Positive-mode metabolites in cultured human CD19-directed CD8 CAR-T cells

Human CD8 T cells were activated with anti-CD3/anti-CD28 beads, transduced with a lentiviral CD19-BBz chimeric antigen receptor and expanded in IL-2. Cell extracts made with cold methanol, acetonitrile and water were analysed by reversed-phase LC-MS in positive ion mode. The project concerns MCJ/DnaJC15, an endogenous brake on mitochondrial Complex I, as a target for improving CAR-T cell metabolism.

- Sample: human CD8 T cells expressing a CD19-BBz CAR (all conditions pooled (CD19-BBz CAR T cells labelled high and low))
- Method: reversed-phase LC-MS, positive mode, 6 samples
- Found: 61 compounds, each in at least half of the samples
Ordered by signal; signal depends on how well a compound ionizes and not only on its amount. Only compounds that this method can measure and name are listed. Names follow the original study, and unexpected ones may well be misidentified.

- Phenylalanine
- Inosine
- 5-Oxoproline
- Hypoxanthine
- Methionine
- Arginine
- Nicotinamide
- Tryptophan
- Valine
- Glutamine
- Pyridoxal
- Proline
- AMP
- Glutathione
- CAR 12:1
- CAR 2:0
- Creatine
- CAR 3:0
- Histidine
- CAR 4:0
- Glutamic acid
- Lysine
- Uric acid
- CDP
- Indole-3-acetaldehyde
- CAR 4:0;DC
- Guanine
- Glutathione disulfide
- Carnitine
- Xanthine
- Cytosine
- CAR 5:0
- N-Formylkynurenine
- cAMP
- Spermidine
- Methionine sulfoxide
- Glucosamine
- Spermine
- Folic acid
- 4-Pyridoxic acid
- Threonine
- 5-Hydroxyisouric acid
- Thymine
- Cystine
- Anthranilic acid
- Ornithine
- gamma-Glutamylalanine
- IMP
- Adenosine
- Pyridoxamine 5'-phosphate
- Guanidoacetic acid
- S-Glutathionylcysteine
- Kynurenine
- Asparagine
- Cadaverine
- GMP
- Argininosuccinic acid
- ADP
- Serine
- CAR 4:0;OH
- Aspartic acid

Essential amino acids such as phenylalanine, methionine, tryptophan and valine rank high, probably reflecting uptake from the culture medium. Purine breakdown products are prominent, with inosine and hypoxanthine near the top. Glutathione, nicotinamide and a series of short-chain acylcarnitines are also detected.